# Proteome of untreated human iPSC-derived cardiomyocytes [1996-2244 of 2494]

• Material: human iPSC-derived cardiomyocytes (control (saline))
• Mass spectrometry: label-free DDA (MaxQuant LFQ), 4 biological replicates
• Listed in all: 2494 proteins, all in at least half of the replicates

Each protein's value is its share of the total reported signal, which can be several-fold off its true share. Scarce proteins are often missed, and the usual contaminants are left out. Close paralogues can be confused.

| gene | accession | name | abundance (ppm) | detected in |
| --- | --- | --- | --- | --- |
| GMPPA | Q96IJ6 | Mannose-1-phosphate guanylyltransferase regulatory subunit alpha | 16 | 4/4 |
| DENND5B | Q6ZUT9 | DENN domain-containing protein 5B | 16 | 4/4 |
| AMT | P48728 | Aminomethyltransferase, mitochondrial | 16 | 3/4 |
| MRPL52 | Q86TS9 | Large ribosomal subunit protein mL52 | 16 | 3/4 |
| EARS2 | Q5JPH6 | Nondiscriminating glutamyl-tRNA synthetase EARS2, mitochondrial | 16 | 3/4 |
| COMMD2 | Q86X83 | COMM domain-containing protein 2 | 16 | 4/4 |
| ACOX3 | O15254 | Peroxisomal acyl-coenzyme A oxidase 3 | 16 | 4/4 |
| SPHKAP | Q2M3C7 | A-kinase anchor protein SPHKAP | 16 | 4/4 |
| UBXN4 | Q92575 | UBX domain-containing protein 4 | 16 | 4/4 |
| YTHDF3 | Q7Z739 | YTH domain-containing family protein 3 | 16 | 4/4 |
| MAP2K4 | P45985 | Dual specificity mitogen-activated protein kinase kinase 4 | 16 | 3/4 |
| SEH1L | Q96EE3 | Nucleoporin SEH1 | 16 | 4/4 |
| RTN4IP1 | Q8WWV3 | NAD(P)H oxidoreductase RTN4IP1, mitochondrial | 15 | 4/4 |
| SAR1B | Q9Y6B6 | Small COPII coat GTPase SAR1B | 15 | 3/4 |
| CBX5 | P45973 | Chromobox protein homolog 5 | 15 | 2/4 |
| PPP4C | P60510 | Serine/threonine-protein phosphatase 4 catalytic subunit | 15 | 3/4 |
| CDIPT | O14735 | CDP-diacylglycerol--inositol 3-phosphatidyltransferase | 15 | 3/4 |
| MRPS24 | Q96EL2 | Small ribosomal subunit protein uS3m | 15 | 3/4 |
| HDGFL2 | Q7Z4V5 | Hepatoma-derived growth factor-related protein 2 | 15 | 3/4 |
| PACSIN3 | Q9UKS6 | Protein kinase C and casein kinase substrate in neurons protein 3 | 15 | 3/4 |
| SEC61G | P60059 | Protein transport protein Sec61 subunit gamma | 15 | 4/4 |
| SPR | P35270 | Sepiapterin reductase | 15 | 4/4 |
| SNX27 | Q96L92 | Sorting nexin-27 | 15 | 3/4 |
| STBD1 | O95210 | Starch-binding domain-containing protein 1 | 15 | 4/4 |
| DMAC2L | Q99766 | ATP synthase subunit s, mitochondrial | 15 | 4/4 |
| INPPL1 | O15357 | Phosphatidylinositol 3,4,5-trisphosphate 5-phosphatase 2 | 15 | 4/4 |
| NDUFB6 | O95139 | NADH dehydrogenase [ubiquinone] 1 beta subcomplex subunit 6 | 15 | 2/4 |
| WASL | O00401 | Actin nucleation-promoting factor WASL | 15 | 4/4 |
| NAGLU | P54802 | Alpha-N-acetylglucosaminidase | 15 | 3/4 |
| GATM | P50440 | Glycine amidinotransferase, mitochondrial | 15 | 2/4 |
| MEMO1 | Q9Y316 | Protein MEMO1 | 15 | 4/4 |
| CORO7 | P57737 | Coronin-7 | 15 | 4/4 |
| GLMN | Q92990 | Glomulin | 15 | 4/4 |
| ROCK2 | O75116 | Rho-associated protein kinase 2 | 15 | 2/4 |
| INPP4B | O15327 | Inositol polyphosphate 4-phosphatase type II | 15 | 4/4 |
| SYNE2 | Q8WXH0 | Nesprin-2 | 15 | 2/4 |
| WASHC4 | Q2M389 | WASH complex subunit 4 | 15 | 3/4 |
| MRPL16 | Q9NX20 | Large ribosomal subunit protein uL16m | 15 | 3/4 |
| SCYL1 | Q96KG9 | N-terminal kinase-like protein | 15 | 3/4 |
| FMR1 | Q06787 | Fragile X messenger ribonucleoprotein 1 | 15 | 4/4 |
| ITGB5 | P18084 | Integrin beta-5 | 15 | 4/4 |
| BPHL | Q86WA6 | Serine hydrolase BPHL | 15 | 3/4 |
| ITSN1 | Q15811 | Intersectin-1 | 15 | 4/4 |
| KIDINS220 | Q9ULH0 | Kinase D-interacting substrate of 220 kDa | 15 | 4/4 |
| PRCP | P42785 | Lysosomal Pro-X carboxypeptidase | 15 | 2/4 |
| SMC3 | Q9UQE7 | Structural maintenance of chromosomes protein 3 | 15 | 4/4 |
| FIP1L1 | Q6UN15 | Pre-mRNA 3'-end-processing factor FIP1 | 15 | 3/4 |
| SMARCE1 | Q969G3 | SWI/SNF-related matrix-associated actin-dependent regulator of chromatin subfamily E member 1 | 15 | 4/4 |
| TM9SF3 | Q9HD45 | Transmembrane 9 superfamily member 3 | 15 | 2/4 |
| GIPC1 | O14908 | PDZ domain-containing protein GIPC1 | 15 | 3/4 |
| HINT3 | Q9NQE9 | Adenosine 5'-monophosphoramidase HINT3 | 15 | 3/4 |
| TAB1 | Q15750 | TGF-beta-activated kinase 1 and MAP3K7-binding protein 1 | 14 | 3/4 |
| DYNLL2 | Q96FJ2 | Dynein light chain 2, cytoplasmic | 14 | 4/4 |
| KDM1A | O60341 | Lysine-specific histone demethylase 1A | 14 | 3/4 |
| PBX1 | P40424 | Pre-B-cell leukemia transcription factor 1 | 14 | 3/4 |
| CCDC22 | O60826 | Coiled-coil domain-containing protein 22 | 14 | 3/4 |
| LACTB2 | Q53H82 | Endoribonuclease LACTB2 | 14 | 4/4 |
| VWA8 | A3KMH1 | von Willebrand factor A domain-containing protein 8 | 14 | 4/4 |
| LSM14A | Q8ND56 | Protein LSM14 homolog A | 14 | 3/4 |
| STRIP2 | Q9ULQ0 | Striatin-interacting protein 2 | 14 | 3/4 |
| PDK2 | Q15119 | [Pyruvate dehydrogenase (acetyl-transferring)] kinase isozyme 2, mitochondrial | 14 | 4/4 |
| PTPMT1 | Q8WUK0 | Phosphatidylglycerophosphatase and protein-tyrosine phosphatase 1 | 14 | 2/4 |
| TXLNB | Q8N3L3 | Beta-taxilin | 14 | 3/4 |
| ANKMY2 | Q8IV38 | Ankyrin repeat and MYND domain-containing protein 2 | 14 | 4/4 |
| FKBP9 | O95302 | Peptidyl-prolyl cis-trans isomerase FKBP9 | 14 | 2/4 |
| PAK4 | O96013 | Serine/threonine-protein kinase PAK 4 | 14 | 4/4 |
| SAP18 | O00422 | Histone deacetylase complex subunit SAP18 | 14 | 4/4 |
| MYBBP1A | Q9BQG0 | Myb-binding protein 1A | 14 | 4/4 |
| PRPF6 | O94906 | Pre-mRNA-processing factor 6 | 14 | 3/4 |
| PREPL | Q4J6C6 | Prolyl endopeptidase-like | 14 | 4/4 |
| TBCE | Q15813 | Tubulin-specific chaperone E | 14 | 4/4 |
| UBE2G1 | P62253 | Ubiquitin-conjugating enzyme E2 G1 | 14 | 3/4 |
| SPAG7 | O75391 | Sperm-associated antigen 7 | 14 | 3/4 |
| EIF4G3 | O43432 | Eukaryotic translation initiation factor 4 gamma 3 | 14 | 4/4 |
| NAPG | Q99747 | Gamma-soluble NSF attachment protein | 14 | 4/4 |
| C8orf82 | Q6P1X6 | UPF0598 protein C8orf82 | 14 | 3/4 |
| LGALS3BP | Q08380 | Galectin-3-binding protein | 14 | 3/4 |
| GGA2 | Q9UJY4 | ADP-ribosylation factor-binding protein GGA2 | 14 | 4/4 |
| TUBA4A | P68366 | Tubulin alpha-4A chain | 14 | 2/4 |
| DAD1 | P61803 | Dolichyl-diphosphooligosaccharide--protein glycosyltransferase subunit DAD1 | 14 | 2/4 |
| PBDC1 | Q9BVG4 | Protein PBDC1 | 14 | 4/4 |
| PHKB | Q93100 | Phosphorylase b kinase regulatory subunit beta | 14 | 4/4 |
| DCAF8 | Q5TAQ9 | DDB1- and CUL4-associated factor 8 | 14 | 4/4 |
| MDP1 | Q86V88 | Magnesium-dependent phosphatase 1 | 14 | 2/4 |
| MYH11 | P35749 | Myosin-11 | 14 | 2/4 |
| VPS26B | Q4G0F5 | Vacuolar protein sorting-associated protein 26B | 14 | 3/4 |
| PSIP1 | O75475 | PC4 and SFRS1-interacting protein | 14 | 4/4 |
| MCAT | Q8IVS2 | Malonyl-CoA-acyl carrier protein transacylase, mitochondrial | 14 | 4/4 |
| FAM50A/FAM50B | Q14320 | Protein FAM50A | 14 | 3/4 |
| CLUH | O75153 | Clustered mitochondria protein homolog | 14 | 4/4 |
| EXOC6B | Q9Y2D4 | Exocyst complex component 6B | 14 | 4/4 |
| GTPBP4 | Q9BZE4 | GTP-binding protein 4 | 14 | 3/4 |
| ATP6V1C1 | P21283 | V-type proton ATPase subunit C 1 | 14 | 4/4 |
| GALNS | P34059 | N-acetylgalactosamine-6-sulfatase | 14 | 3/4 |
| MAIP1 | Q8WWC4 | m-AAA protease-interacting protein 1, mitochondrial | 14 | 3/4 |
| RELA | Q04206 | Transcription factor p65 | 13 | 3/4 |
| SRRM1 | Q8IYB3 | Serine/arginine repetitive matrix protein 1 | 13 | 3/4 |
| MRPS33 | Q9Y291 | Small ribosomal subunit protein mS33 | 13 | 4/4 |
| NRDC | O43847 | Nardilysin | 13 | 3/4 |
| RAD50 | Q92878 | DNA repair protein RAD50 | 13 | 3/4 |
| RTL8C/RTL8B | A6ZKI3 | Retrotransposon Gag-like protein 8C | 13 | 4/4 |
| MRPL28 | Q13084 | Large ribosomal subunit protein bL28m | 13 | 3/4 |
| AARS2 | Q5JTZ9 | Alanine--tRNA ligase, mitochondrial | 13 | 4/4 |
| ACACA | Q13085 | Acetyl-CoA carboxylase 1 | 13 | 3/4 |
| LGALS3 | P17931 | Galectin-3 | 13 | 3/4 |
| SMARCA5 | O60264 | SWI/SNF-related matrix-associated actin-dependent regulator of chromatin subfamily A member 5 | 13 | 4/4 |
| MTFR1L | Q9H019 | Mitochondrial fission regulator 1-like | 13 | 4/4 |
| HMBS | P08397 | Porphobilinogen deaminase | 13 | 4/4 |
| ABCF3 | Q9NUQ8 | ATP-binding cassette sub-family F member 3 | 13 | 4/4 |
| PIP4K2C | Q8TBX8 | Phosphatidylinositol 5-phosphate 4-kinase type-2 gamma | 13 | 4/4 |
| DAAM1 | Q9Y4D1 | Disheveled-associated activator of morphogenesis 1 | 13 | 3/4 |
| RILPL1 | Q5EBL4 | RILP-like protein 1 | 13 | 4/4 |
| UFC1 | Q9Y3C8 | Ubiquitin-fold modifier-conjugating enzyme 1 | 13 | 2/4 |
| TSC22D2 | O75157 | TSC22 domain family protein 2 | 13 | 4/4 |
| ACSF3 | Q4G176 | Malonate--CoA ligase ACSF3, mitochondrial | 13 | 4/4 |
| VPS13C | Q709C8 | Intermembrane lipid transfer protein VPS13C | 13 | 4/4 |
| EMC3 | Q9P0I2 | ER membrane protein complex subunit 3 | 13 | 3/4 |
| LZTFL1 | Q9NQ48 | Leucine zipper transcription factor-like protein 1 | 13 | 3/4 |
| WASHC5 | Q12768 | WASH complex subunit 5 | 13 | 3/4 |
| PLEKHA5 | Q9HAU0 | Pleckstrin homology domain-containing family A member 5 | 13 | 4/4 |
| PAM | P19021 | Peptidyl-glycine alpha-amidating monooxygenase | 13 | 3/4 |
| SUOX | P51687 | Sulfite oxidase, mitochondrial | 13 | 3/4 |
| WASHC2A | Q641Q2 | WASH complex subunit 2A | 13 | 2/4 |
| SQSTM1 | Q13501 | Sequestosome-1 | 13 | 2/4 |
| MRPL22 | Q9NWU5 | Large ribosomal subunit protein uL22m | 13 | 4/4 |
| PBLD | P30039 | Phenazine biosynthesis-like domain-containing protein | 13 | 3/4 |
| SPG7 | Q9UQ90 | Mitochondrial inner membrane m-AAA protease component paraplegin | 13 | 4/4 |
| FTSJ3 | Q8IY81 | pre-rRNA 2'-O-ribose RNA methyltransferase FTSJ3 | 12 | 3/4 |
| GAB1 | Q13480 | GRB2-associated-binding protein 1 | 12 | 4/4 |
| RBPMS | Q93062 | RNA-binding protein with multiple splicing | 12 | 3/4 |
| NBAS | A2RRP1 | NBAS subunit of NRZ tethering complex | 12 | 4/4 |
| CCS | O14618 | Copper chaperone for superoxide dismutase | 12 | 3/4 |
| SMC1A | Q14683 | Structural maintenance of chromosomes protein 1A | 12 | 4/4 |
| COX20 | Q5RI15 | Cytochrome c oxidase assembly protein COX20, mitochondrial | 12 | 3/4 |
| HECTD1 | Q9ULT8 | E3 ubiquitin-protein ligase HECTD1 | 12 | 3/4 |
| ACAD10 | Q6JQN1 | Acyl-CoA dehydrogenase family member 10 | 12 | 4/4 |
| TEX10 | Q9NXF1 | Testis-expressed protein 10 | 12 | 4/4 |
| HOMER1 | Q86YM7 | Homer protein homolog 1 | 12 | 3/4 |
| LAS1L | Q9Y4W2 | Ribosomal biogenesis protein LAS1L | 12 | 4/4 |
| NOP2 | P46087 | 28S rRNA (cytosine(4447)-C(5))-methyltransferase | 12 | 4/4 |
| UQCC1 | Q9NVA1 | Ubiquinol-cytochrome c reductase complex assembly factor 1 | 12 | 4/4 |
| GET4 | Q7L5D6 | Golgi to ER traffic protein 4 homolog | 12 | 4/4 |
| GM2A | P17900 | Ganglioside GM2 activator | 12 | 4/4 |
| SGSH | P51688 | N-sulphoglucosamine sulphohydrolase | 12 | 2/4 |
| FAM120A | Q9NZB2 | Constitutive coactivator of PPAR-gamma-like protein 1 | 12 | 3/4 |
| TRIM25 | Q14258 | E3 ubiquitin/ISG15 ligase TRIM25 | 12 | 2/4 |
| EMILIN2 | Q9BXX0 | EMILIN-2 | 12 | 3/4 |
| GPD1L | Q8N335 | Glycerol-3-phosphate dehydrogenase 1-like protein | 12 | 4/4 |
| SYNPO | Q8N3V7 | Synaptopodin | 12 | 4/4 |
| NUP54 | Q7Z3B4 | Nucleoporin p54 | 12 | 3/4 |
| NXF1 | Q9UBU9 | Nuclear RNA export factor 1 | 12 | 4/4 |
| LGALS1 | P09382 | Galectin-1 | 12 | 2/4 |
| ATXN2 | H0YH87 | Ataxin-2 | 12 | 3/4 |
| ENY2 | Q9NPA8 | Transcription and mRNA export factor ENY2 | 12 | 3/4 |
| TM9SF4 | Q92544 | Transmembrane 9 superfamily member 4 | 12 | 2/4 |
| STAU2 | Q9NUL3 | Double-stranded RNA-binding protein Staufen homolog 2 | 12 | 3/4 |
| CLPTM1L | Q96KA5 | Lipid scramblase CLPTM1L | 12 | 3/4 |
| LRRFIP2 | Q9Y608 | Leucine-rich repeat flightless-interacting protein 2 | 12 | 2/4 |
| RAB35 | Q15286 | Ras-related protein Rab-35 | 12 | 2/4 |
| LAMA5 | O15230 | Laminin subunit alpha-5 | 12 | 3/4 |
| ARIH1 | Q9Y4X5 | E3 ubiquitin-protein ligase ARIH1 | 12 | 4/4 |
| POLDIP3 | Q9BY77 | Polymerase delta-interacting protein 3 | 11 | 4/4 |
| ARHGEF2 | Q92974 | Rho guanine nucleotide exchange factor 2 | 11 | 3/4 |
| NAA25 | Q14CX7 | N-alpha-acetyltransferase 25, NatB auxiliary subunit | 11 | 4/4 |
| TJP2 | Q9UDY2 | Tight junction protein 2 | 11 | 3/4 |
| PCYOX1L | Q8NBM8 | Prenylcysteine oxidase 1-like | 11 | 3/4 |
| EXOG | Q9Y2C4 | Nuclease EXOG, mitochondrial | 11 | 3/4 |
| TIMM23/TIMM23B | O14925 | Mitochondrial import inner membrane translocase subunit Tim23 | 11 | 2/4 |
| PPP2R5E | Q16537 | Serine/threonine-protein phosphatase 2A 56 kDa regulatory subunit epsilon isoform | 11 | 4/4 |
| MAPK3 | P27361 | Mitogen-activated protein kinase 3 | 11 | 2/4 |
| SRR | Q9GZT4 | Serine racemase | 11 | 4/4 |
| ARFGEF2 | Q9Y6D5 | Brefeldin A-inhibited guanine nucleotide-exchange protein 2 | 11 | 3/4 |
| TMED4 | Q7Z7H5 | Transmembrane emp24 domain-containing protein 4 | 11 | 2/4 |
| TPRKB | Q9Y3C4 | EKC/KEOPS complex subunit TPRKB | 11 | 4/4 |
| ASMTL | O95671 | Probable bifunctional dTTP/UTP pyrophosphatase/methyltransferase protein | 11 | 3/4 |
| VAC14 | Q08AM6 | Protein VAC14 homolog | 11 | 3/4 |
| SIPA1L2 | Q9P2F8 | Signal-induced proliferation-associated 1-like protein 2 | 11 | 3/4 |
| WBP11 | Q9Y2W2 | WW domain-binding protein 11 | 11 | 3/4 |
| SYAP1 | Q96A49 | Synapse-associated protein 1 | 11 | 3/4 |
| CASK | O14936 | Peripheral plasma membrane protein CASK | 11 | 3/4 |
| PPP4R1 | Q8TF05 | Serine/threonine-protein phosphatase 4 regulatory subunit 1 | 11 | 4/4 |
| CAVIN4 | Q5BKX8 | Caveolae-associated protein 4 | 11 | 3/4 |
| MTARC2 | Q969Z3 | Mitochondrial amidoxime reducing component 2 | 11 | 3/4 |
| CAB39L | Q9H9S4 | Calcium-binding protein 39-like | 11 | 4/4 |
| TPM4 | P67936 | Tropomyosin alpha-4 chain | 11 | 2/4 |
| HGS | O14964 | Hepatocyte growth factor-regulated tyrosine kinase substrate | 11 | 2/4 |
| IPO4 | Q8TEX9 | Importin-4 | 11 | 3/4 |
| DPM1 | O60762 | Dolichol-phosphate mannosyltransferase subunit 1 | 11 | 2/4 |
| CLPTM1 | O96005 | Putative lipid scramblase CLPTM1 | 11 | 4/4 |
| GABARAPL2 | P60520 | Gamma-aminobutyric acid receptor-associated protein-like 2 | 11 | 3/4 |
| IRF2BPL | Q9H1B7 | Probable E3 ubiquitin-protein ligase IRF2BPL | 11 | 4/4 |
| SNF8 | Q96H20 | Vacuolar-sorting protein SNF8 | 11 | 2/4 |
| GCSH | P23434 | Glycine cleavage system H protein, mitochondrial | 11 | 2/4 |
| EPHB3 | P54753 | Ephrin type-B receptor 3 | 11 | 3/4 |
| THOC2 | Q8NI27 | THO complex subunit 2 | 11 | 3/4 |
| TKFC | Q3LXA3 | Triokinase/FMN cyclase | 11 | 3/4 |
| PRPF4 | O43172 | U4/U6 small nuclear ribonucleoprotein Prp4 | 11 | 4/4 |
| MANBA | O00462 | Beta-mannosidase | 11 | 3/4 |
| MSH2 | P43246 | DNA mismatch repair protein Msh2 | 11 | 3/4 |
| CPT1A | P50416 | Carnitine O-palmitoyltransferase 1, liver isoform | 11 | 3/4 |
| ELP3 | Q9H9T3 | Elongator complex protein 3 | 11 | 3/4 |
| MRE11 | P49959 | Double-strand break repair protein MRE11 | 11 | 4/4 |
| NUDCD1 | Q96RS6 | NudC domain-containing protein 1 | 11 | 3/4 |
| LXN | Q9BS40 | Latexin | 11 | 2/4 |
| GIGYF2 | Q6Y7W6 | GRB10-interacting GYF protein 2 | 11 | 4/4 |
| P4HA2 | O15460 | Prolyl 4-hydroxylase subunit alpha-2 | 11 | 3/4 |
| CTNNBL1 | Q8WYA6 | Beta-catenin-like protein 1 | 11 | 4/4 |
| DNAJA3 | Q96EY1 | DnaJ homolog subfamily A member 3, mitochondrial | 11 | 3/4 |
| SPATA20 | Q8TB22 | Spermatogenesis-associated protein 20 | 10 | 3/4 |
| AGO2 | Q9UKV8 | Protein argonaute-2 | 10 | 4/4 |
| BANF1 | O75531 | Barrier-to-autointegration factor | 10 | 2/4 |
| DDX50 | Q9BQ39 | ATP-dependent RNA helicase DDX50 | 10 | 3/4 |
| ANO6 | Q4KMQ2 | Anoctamin-6 | 10 | 3/4 |
| UAP1L1 | Q3KQV9 | UDP-N-acetylhexosamine pyrophosphorylase-like protein 1 | 10 | 3/4 |
| RAP2B | P61225 | Ras-related protein Rap-2b | 10 | 3/4 |
| TBL1XR1 | Q9BZK7 | F-box-like/WD repeat-containing protein TBL1XR1 | 10 | 3/4 |
| LMF2 | Q9BU23 | Lipase maturation factor 2 | 10 | 3/4 |
| LUC7L3 | O95232 | Luc7-like protein 3 | 10 | 2/4 |
| COTL1 | Q14019 | Coactosin-like protein | 10 | 2/4 |
| FTO | Q9C0B1 | Alpha-ketoglutarate-dependent dioxygenase FTO | 10 | 3/4 |
| MRPS18A | Q9NVS2 | Large ribosomal subunit protein mL66 | 10 | 4/4 |
| NEMF | O60524 | Ribosome quality control complex subunit NEMF | 10 | 4/4 |
| RIDA | P52758 | 2-iminobutanoate/2-iminopropanoate deaminase | 10 | 2/4 |
| EPHX2 | P34913 | Bifunctional epoxide hydrolase 2 | 10 | 3/4 |
| RBM10 | P98175 | RNA-binding protein 10 | 10 | 4/4 |
| RBM12B | Q8IXT5 | RNA-binding protein 12B | 10 | 4/4 |
| RAB34 | Q9BZG1 | Ras-related protein Rab-34 | 10 | 2/4 |
| CC2D1A | Q6P1N0 | Coiled-coil and C2 domain-containing protein 1A | 9.9 | 4/4 |
| DHTKD1 | Q96HY7 | 2-oxoadipate dehydrogenase complex component E1 | 9.9 | 4/4 |
| BACC1 | Q8IXM2 | BPTF-associated chromatin complex component 1 | 9.9 | 2/4 |
| CHMP3 | Q9Y3E7 | Charged multivesicular body protein 3 | 9.9 | 2/4 |
| MIX23 | Q4VC31 | Protein MIX23 | 9.9 | 2/4 |
| YARS2 | Q9Y2Z4 | Tyrosine--tRNA ligase, mitochondrial | 9.9 | 4/4 |
| LARP7 | Q4G0J3 | La-related protein 7 | 9.9 | 4/4 |
| GSPT2 | Q8IYD1 | Eukaryotic peptide chain release factor GTP-binding subunit ERF3B | 9.8 | 4/4 |
| GGH | Q92820 | Gamma-glutamyl hydrolase | 9.8 | 3/4 |
| COASY | Q13057 | Bifunctional coenzyme A synthase | 9.6 | 4/4 |
| LZIC | Q8WZA0 | Protein LZIC | 9.6 | 4/4 |
| TXLNA | P40222 | Alpha-taxilin | 9.6 | 4/4 |
| PLGRKT | Q9HBL7 | Plasminogen receptor (KT) | 9.5 | 2/4 |
| TRIP12 | Q14669 | E3 ubiquitin-protein ligase TRIP12 | 9.5 | 3/4 |
| DNAJB5 | O75953 | DnaJ homolog subfamily B member 5 | 9.4 | 3/4 |
| EMC8 | O43402 | ER membrane protein complex subunit 8 | 9.4 | 2/4 |
| CLINT1 | Q14677 | Clathrin interactor 1 | 9.4 | 2/4 |
| IQGAP1 | P46940 | Ras GTPase-activating-like protein IQGAP1 | 9.4 | 3/4 |
| RRAD | P55042 | GTP-binding protein RAD | 9.4 | 2/4 |
| PDCD4 | Q53EL6 | Programmed cell death protein 4 | 9.3 | 2/4 |
| PLOD3 | O60568 | Multifunctional procollagen lysine hydroxylase and glycosyltransferase LH3 | 9.3 | 2/4 |
| SIRT5 | Q9NXA8 | NAD-dependent protein deacylase sirtuin-5, mitochondrial | 9.3 | 2/4 |